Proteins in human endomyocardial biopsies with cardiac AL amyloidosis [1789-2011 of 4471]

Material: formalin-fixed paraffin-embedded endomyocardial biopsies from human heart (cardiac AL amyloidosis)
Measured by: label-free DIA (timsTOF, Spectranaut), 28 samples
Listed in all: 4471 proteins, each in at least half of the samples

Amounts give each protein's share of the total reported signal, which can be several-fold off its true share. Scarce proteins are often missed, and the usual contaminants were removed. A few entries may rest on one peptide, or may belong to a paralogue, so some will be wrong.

rank,symbol,accession,protein_name,share (ppm),seen_in
1789,PGP,A6NDG6,Glycerol-3-phosphate phosphatase,56,28/28
1790,PRPSAP2,O60256,Phosphoribosyl pyrophosphate synthase-associated protein 2,56,27/28
1791,GRB2,P62993,Growth factor receptor-bound protein 2,56,28/28
1792,CD8A,P01732,T-cell surface glycoprotein CD8 alpha chain,56,20/28
1793,RPS15,P62841,Small ribosomal subunit protein uS19,56,28/28
1794,IGHV4-61/IGHV4-39/IGHV4-59/…,A0A0C4DH41,Immunoglobulin heavy variable 4-61,56,22/28
1795,ATP6V1B2,P21281,"V-type proton ATPase subunit B, brain isoform",56,28/28
1796,ISOC2,Q96AB3,Isochorismatase domain-containing protein 2,56,27/28
1797,MTDH,Q86UE4,Protein LYRIC,56,28/28
1798,PRUNE1,Q86TP1,Exopolyphosphatase PRUNE1,56,26/28
1799,RO60,P10155,RNA-binding protein RO60,56,28/28
1800,GNAO1,P09471,Guanine nucleotide-binding protein G(o) subunit alpha,56,27/28
1801,KIAA1217,Q5T5P2,Sickle tail protein homolog,56,28/28
1802,EML2,O95834,Echinoderm microtubule-associated protein-like 2,56,28/28
1803,DHODH,Q02127,"Dihydroorotate dehydrogenase (quinone), mitochondrial",56,28/28
1804,MRPS16,Q9Y3D3,Small ribosomal subunit protein bS16m,56,21/28
1805,IGFALS,P35858,Insulin-like growth factor-binding protein complex acid labile subunit,56,28/28
1806,MPDU1,O75352,Mannose-P-dolichol utilization defect 1 protein,56,28/28
1807,PROB1,E7EW31,Proline-rich basic protein 1,56,27/28
1808,DCTN3,O75935,Dynactin subunit 3,56,23/28
1809,CSE1L,P55060,Exportin-2,56,28/28
1810,TMT1A,Q9H8H3,Thiol S-methyltransferase TMT1A,56,25/28
1811,SORD,Q00796,Sorbitol dehydrogenase,55,28/28
1812,PIN1,Q13526,Peptidyl-prolyl cis-trans isomerase NIMA-interacting 1,55,28/28
1813,AHSA1,O95433,Activator of 90 kDa heat shock protein ATPase homolog 1,55,27/28
1814,MECR,Q9BV79,"Enoyl-[acyl-carrier-protein] reductase, mitochondrial",55,27/28
1815,EPS15L1,Q9UBC2,Epidermal growth factor receptor substrate 15-like 1,55,27/28
1816,PNPO,Q9NVS9,Pyridoxine-5'-phosphate oxidase,55,28/28
1817,EPN1,Q9Y6I3,Epsin-1,55,28/28
1818,ITGAV,P06756,Integrin alpha-V,55,28/28
1819,MYL10,Q9BUA6,Myosin regulatory light chain 10,55,26/28
1820,INHBC,P55103,Inhibin beta C chain,55,26/28
1821,PDE1C,Q14123,"Dual specificity calcium/calmodulin-dependent 3',5'-cyclic nucleotide phosphodiesterase 1C",55,26/28
1822,U2AF1,Q01081,Splicing factor U2AF 35 kDa subunit,55,27/28
1823,FAH,P16930,Fumarylacetoacetase,55,27/28
1824,ADAMTSL4,Q6UY14,ADAMTS-like protein 4,55,27/28
1825,RPL3L,Q92901,Ribosomal protein uL3-like,55,27/28
1826,PERM1,Q5SV97,PGC-1 and ERR-induced regulator in muscle protein 1,55,27/28
1827,ELOC,Q15369,Elongin-C,55,26/28
1828,CC2D1B,Q5T0F9,Coiled-coil and C2 domain-containing protein 1B,55,15/28
1829,EIF3D,O15371,Eukaryotic translation initiation factor 3 subunit D,55,28/28
1830,MAP1LC3B2/MAP1LC3B,A6NCE7,Microtubule-associated protein 1 light chain 3 beta 2,55,24/28
1831,TACC2,O95359,Transforming acidic coiled-coil-containing protein 2,55,27/28
1832,TMX3,Q96JJ7,Protein disulfide-isomerase TMX3,55,27/28
1833,EMC2,Q15006,ER membrane protein complex subunit 2,55,27/28
1834,STAB1,Q9NY15,Stabilin-1,55,28/28
1835,C7,P10643,Complement component C7,55,28/28
1836,MRPL37,Q9BZE1,Large ribosomal subunit protein mL37,55,27/28
1837,CRKL,P46109,Crk-like protein,55,28/28
1838,EIF4G2,P78344,Eukaryotic translation initiation factor 4 gamma 2,55,28/28
1839,CSNK2A1,P68400,Casein kinase II subunit alpha,55,28/28
1840,UCHL3,P15374,Ubiquitin carboxyl-terminal hydrolase isozyme L3,55,26/28
1841,MARS1,P56192,"Methionine--tRNA ligase, cytoplasmic",55,28/28
1842,SEC11A,P67812,Signal peptidase complex catalytic subunit SEC11A,55,26/28
1843,CDH5,P33151,Cadherin-5,54,25/28
1844,PODXL,O00592,Podocalyxin,54,28/28
1845,MRPS26,Q9BYN8,Small ribosomal subunit protein mS26,54,27/28
1846,TPP2,P29144,Tripeptidyl-peptidase 2,54,28/28
1847,CUL4B,Q13620,Cullin-4B,54,26/28
1848,PPT1,P50897,Palmitoyl-protein thioesterase 1,54,24/28
1849,MRPS30,Q9NP92,Large ribosomal subunit protein mL65,54,24/28
1850,GNPDA1,P46926,Glucosamine-6-phosphate deaminase 1,54,26/28
1851,ETHE1,O95571,"Persulfide dioxygenase ETHE1, mitochondrial",54,27/28
1852,LMO7,Q8WWI1,LIM domain only protein 7,54,28/28
1853,API5,Q9BZZ5,Apoptosis inhibitor 5,54,27/28
1854,CDIPT,O14735,CDP-diacylglycerol--inositol 3-phosphatidyltransferase,54,28/28
1855,EHHADH,Q08426,Peroxisomal bifunctional enzyme,54,28/28
1856,SCP2,P22307,Sterol carrier protein 2,54,28/28
1857,ALDH1A1,P00352,Aldehyde dehydrogenase 1A1,54,27/28
1858,HNRNPF,P52597,Heterogeneous nuclear ribonucleoprotein F,54,28/28
1859,PON1,P27169,Serum paraoxonase/arylesterase 1,54,20/28
1860,MCTS1,Q9ULC4,Malignant T-cell-amplified sequence 1,54,25/28
1861,CRADD,P78560,Death domain-containing protein CRADD,54,27/28
1862,MRPL19,P49406,Large ribosomal subunit protein bL19m,54,28/28
1863,TSN,Q15631,Translin,54,27/28
1864,LTF,P02788,Lactotransferrin,54,27/28
1865,SNRNP70,P08621,U1 small nuclear ribonucleoprotein 70 kDa,54,28/28
1866,MAGED1,Q9Y5V3,Melanoma-associated antigen D1,54,20/28
1867,LSS,P48449,Lanosterol synthase,54,27/28
1868,RHOT1,Q8IXI2,Mitochondrial Rho GTPase 1,53,28/28
1869,KDSR,Q06136,3-ketodihydrosphingosine reductase,53,26/28
1870,MRPS9,P82933,Small ribosomal subunit protein uS9m,53,27/28
1871,CLIC2,O15247,Chloride intracellular channel protein 2,53,24/28
1872,RTN3,O95197,Reticulon-3,53,27/28
1873,SEC24C,P53992,Protein transport protein Sec24C,53,28/28
1874,F12,P00748,Coagulation factor XII,53,25/28
1875,PEF1,Q9UBV8,Peflin,53,26/28
1876,MRPL39,Q9NYK5,Large ribosomal subunit protein mL39,53,27/28
1877,DPM1,O60762,Dolichol-phosphate mannosyltransferase subunit 1,53,28/28
1878,PARD3B,Q8TEW8,Partitioning defective 3 homolog B,53,18/28
1879,TMEM70,Q9BUB7,"Transmembrane protein 70, mitochondrial",53,26/28
1880,CPQ,Q9Y646,Carboxypeptidase Q,53,24/28
1881,UBE2V2,Q15819,Ubiquitin-conjugating enzyme E2 variant 2,53,16/28
1882,CCDC127,Q96BQ5,Coiled-coil domain-containing protein 127,53,27/28
1883,NDUFAF5,Q5TEU4,"Arginine-hydroxylase NDUFAF5, mitochondrial",53,24/28
1884,SUGT1,Q9Y2Z0,Protein SGT1 homolog,53,28/28
1885,PABPN1,Q86U42,Polyadenylate-binding protein 2,53,27/28
1886,ORM1,P02763,Alpha-1-acid glycoprotein 1,53,27/28
1887,UBXN6,Q9BZV1,UBX domain-containing protein 6,53,28/28
1888,DNAJB1,P25685,DnaJ homolog subfamily B member 1,53,28/28
1889,SLC25A46,Q96AG3,Mitochondrial outer membrane protein SLC25A46,53,23/28
1890,LARS2,Q15031,"Leucine--tRNA ligase, mitochondrial",53,27/28
1891,ADCY5,O95622,Adenylate cyclase type 5,53,28/28
1892,RAP2B,P61225,Ras-related protein Rap-2b,53,25/28
1893,ME3,Q16798,"NADP-dependent malic enzyme, mitochondrial",53,28/28
1894,RBBP4,Q09028,Histone-binding protein RBBP4,53,27/28
1895,ACE2,Q9BYF1,Angiotensin-converting enzyme 2,53,26/28
1896,ECHDC3,Q96DC8,"Enoyl-CoA hydratase domain-containing protein 3, mitochondrial",53,28/28
1897,MFN1,Q8IWA4,Mitofusin-1,52,28/28
1898,NSUN2,Q08J23,RNA cytosine C(5)-methyltransferase NSUN2,52,23/28
1899,DNAJB2,P25686,DnaJ homolog subfamily B member 2,52,27/28
1900,DPYSL4,O14531,Dihydropyrimidinase-related protein 4,52,27/28
1901,CNN3,Q15417,Calponin-3,52,28/28
1902,TIMM8B,Q9Y5J9,Mitochondrial import inner membrane translocase subunit Tim8 B,52,24/28
1903,SSR1,P43307,Translocon-associated protein subunit alpha,52,24/28
1904,PAIP1,Q9H074,Polyadenylate-binding protein-interacting protein 1,52,28/28
1905,FITM1,A5D6W6,Fat storage-inducing transmembrane protein 1,52,24/28
1906,HK2,P52789,Hexokinase-2,52,27/28
1907,PPP6C,O00743,Serine/threonine-protein phosphatase 6 catalytic subunit,52,26/28
1908,SRP9,P49458,Signal recognition particle 9 kDa protein,52,26/28
1909,SAA1,P0DJI8,Serum amyloid A-1 protein,52,20/28
1910,PSMD8,P48556,26S proteasome non-ATPase regulatory subunit 8,52,28/28
1911,SRM,P19623,Spermidine synthase,52,26/28
1912,MRPL15,Q9P015,Large ribosomal subunit protein uL15m,52,27/28
1913,C11orf68,Q9H3H3,UPF0696 protein C11orf68,52,23/28
1914,AHSG,P02765,Alpha-2-HS-glycoprotein,52,27/28
1915,HARS1,P12081,"Histidine--tRNA ligase, cytoplasmic",52,28/28
1916,HDHD3,Q9BSH5,Haloacid dehalogenase-like hydrolase domain-containing protein 3,52,25/28
1917,LRP1,Q07954,Prolow-density lipoprotein receptor-related protein 1,52,28/28
1918,FDXR,P22570,"NADPH:adrenodoxin oxidoreductase, mitochondrial",52,28/28
1919,PPA2,Q9H2U2,"Inorganic pyrophosphatase 2, mitochondrial",52,28/28
1920,CYFIP1,Q7L576,Cytoplasmic FMR1-interacting protein 1,52,28/28
1921,SIRT2,Q8IXJ6,NAD-dependent protein deacetylase sirtuin-2,52,21/28
1922,TMED1,Q13445,Transmembrane emp24 domain-containing protein 1,52,25/28
1923,MYOF,Q9NZM1,Myoferlin,52,28/28
1924,HNRNPUL2,Q1KMD3,Heterogeneous nuclear ribonucleoprotein U-like protein 2,52,28/28
1925,CLYBL,Q8N0X4,"Citramalyl-CoA lyase, mitochondrial",52,27/28
1926,PPFIBP1,Q86W92,Liprin-beta-1,51,27/28
1927,HYOU1,Q9Y4L1,Hypoxia up-regulated protein 1,51,28/28
1928,THBS2,P35442,Thrombospondin-2,51,23/28
1929,CMA1,P23946,Chymase,51,25/28
1930,SAR1A,Q9NR31,Small COPII coat GTPase SAR1A,51,28/28
1931,SUPV3L1,Q8IYB8,"ATP-dependent RNA helicase SUPV3L1, mitochondrial",51,27/28
1932,MTARC2,Q969Z3,Mitochondrial amidoxime reducing component 2,51,28/28
1933,SSR3,Q9UNL2,Translocon-associated protein subunit gamma,51,18/28
1934,PIBF1,Q8WXW3,Progesterone-induced-blocking factor 1,51,19/28
1935,SEC61B,P60468,Protein transport protein Sec61 subunit beta,51,22/28
1936,TRA2B,P62995,Transformer-2 protein homolog beta,51,28/28
1937,CORO1C,Q9ULV4,Coronin-1C,51,27/28
1938,GATM,P50440,"Glycine amidinotransferase, mitochondrial",51,26/28
1939,CA3,P07451,Carbonic anhydrase 3,51,26/28
1940,DERL1,Q9BUN8,Derlin-1,51,22/28
1941,IGLV3-19,P01714,Immunoglobulin lambda variable 3-19,51,23/28
1942,CD55,P08174,Complement decay-accelerating factor,51,24/28
1943,RER1,O15258,Protein RER1,51,27/28
1944,HDLBP,Q00341,Vigilin,51,28/28
1945,TRAPPC3,O43617,Trafficking protein particle complex subunit 3,51,24/28
1946,NARS2,Q96I59,Asparaginyl-tRNA synthetase,51,27/28
1947,RAB4A,P20338,Ras-related protein Rab-4A,51,28/28
1948,EPRS1,P07814,Bifunctional glutamate/proline--tRNA ligase,51,28/28
1949,COPB1,P53618,Coatomer subunit beta,51,28/28
1950,TBC1D17,Q9HA65,TBC1 domain family member 17,51,26/28
1951,COBL,O75128,Protein cordon-bleu,51,28/28
1952,STMN1,P16949,Stathmin,51,27/28
1953,EIF4A3,P38919,Eukaryotic initiation factor 4A-III,51,28/28
1954,ERAP1,Q9NZ08,Endoplasmic reticulum aminopeptidase 1,51,28/28
1955,SERPIND1,P05546,Heparin cofactor 2,51,28/28
1956,HPCAL1,P37235,Hippocalcin-like protein 1,51,28/28
1957,CD93,Q9NPY3,Complement component C1q receptor,51,25/28
1958,PTCD3,Q96EY7,Small ribosomal subunit protein mS39,50,28/28
1959,CES1,P23141,Liver carboxylesterase 1,50,26/28
1960,STAT1,P42224,Signal transducer and activator of transcription 1-alpha/beta,50,26/28
1961,AGPAT1,Q99943,1-acyl-sn-glycerol-3-phosphate acyltransferase alpha,50,26/28
1962,ITGA5,P08648,Integrin alpha-5,50,25/28
1963,NIT1,Q86X76,Deaminated glutathione amidase,50,27/28
1964,RTCA,O00442,RNA 3'-terminal phosphate cyclase,50,28/28
1965,PAM,P19021,Peptidyl-glycine alpha-amidating monooxygenase,50,28/28
1966,LIMS2,Q7Z4I7,LIM and senescent cell antigen-like-containing domain protein 2,50,27/28
1967,MSI2,Q96DH6,RNA-binding protein Musashi homolog 2,50,24/28
1968,IDH1,O75874,Isocitrate dehydrogenase [NADP] cytoplasmic,50,28/28
1969,SF3B3,Q15393,Splicing factor 3B subunit 3,50,27/28
1970,ITGB5,P18084,Integrin beta-5,50,28/28
1971,CACNA2D2,Q9NY47,Voltage-dependent calcium channel subunit alpha-2/delta-2,50,26/28
1972,ABCD3,P28288,ATP-binding cassette sub-family D member 3,50,27/28
1973,BPHL,Q86WA6,Serine hydrolase BPHL,50,24/28
1974,GUK1,Q16774,Guanylate kinase,50,21/28
1975,BCO2,Q9BYV7,"Carotenoid-cleaving dioxygenase, mitochondrial",50,22/28
1976,NPPB,P16860,Natriuretic peptides B,50,19/28
1977,GNA13,Q14344,Guanine nucleotide-binding protein subunit alpha-13,50,26/28
1978,TOMM70,O94826,Mitochondrial import receptor subunit TOM70,50,28/28
1979,RARRES2,Q99969,Retinoic acid receptor responder protein 2,50,27/28
1980,CORO1A,P31146,Coronin-1A,49,27/28
1981,CRK,P46108,Adapter molecule crk,49,27/28
1982,ADPRS,Q9NX46,ADP-ribosylhydrolase ARH3,49,28/28
1983,GNAQ,P50148,Guanine nucleotide-binding protein G(q) subunit alpha,49,27/28
1984,DAZAP1,Q96EP5,DAZ-associated protein 1,49,28/28
1985,PCYOX1L,Q8NBM8,Prenylcysteine oxidase 1-like,49,25/28
1986,TRIM54,Q9BYV2,Tripartite motif-containing protein 54,49,26/28
1987,HEBP2,Q9Y5Z4,Heme-binding protein 2,49,27/28
1988,MPV17,P39210,Mitochondrial inner membrane protein Mpv17,49,25/28
1989,ADD1,P35611,Alpha-adducin,49,28/28
1990,PTMA,P06454,Prothymosin alpha,49,25/28
1991,ABHD16A,O95870,Phosphatidylserine lipase ABHD16A,49,26/28
1992,PLD3,Q8IV08,5'-3' exonuclease PLD3,49,22/28
1993,MAP2K2,P36507,Dual specificity mitogen-activated protein kinase kinase 2,49,27/28
1994,CTSG,P08311,Cathepsin G,49,26/28
1995,SNRPA1,P09661,U2 small nuclear ribonucleoprotein A',49,26/28
1996,ADAMTSL5,Q6ZMM2,ADAMTS-like protein 5,49,24/28
1997,PTPRM,P28827,Receptor-type tyrosine-protein phosphatase mu,49,28/28
1998,PTGIS,Q16647,Prostacyclin synthase,49,27/28
1999,MRPS34,P82930,Small ribosomal subunit protein mS34,49,27/28
2000,UBL5,Q9BZL1,Ubiquitin-like protein 5,49,15/28
2001,LYRM7,Q5U5X0,Complex III assembly factor LYRM7,49,28/28
2002,PDCD4,Q53EL6,Programmed cell death protein 4,49,26/28
2003,SF3B2,Q13435,Splicing factor 3B subunit 2,49,28/28
2004,PPOX,P50336,Protoporphyrinogen oxidase,49,27/28
2005,KHSRP,Q92945,Far upstream element-binding protein 2,49,28/28
2006,SORBS3,O60504,Vinexin,49,28/28
2007,PAICS,P22234,Bifunctional phosphoribosylaminoimidazole carboxylase/phosphoribosylaminoimidazole succinocarboxamide synthetase,49,27/28
2008,CSK,P41240,Tyrosine-protein kinase CSK,49,25/28
2009,STUB1,Q9UNE7,E3 ubiquitin-protein ligase CHIP,49,27/28
2010,TSG101,Q99816,Tumor susceptibility gene 101 protein,49,27/28
2011,CSDE1,O75534,Cold shock domain-containing protein E1,49,27/28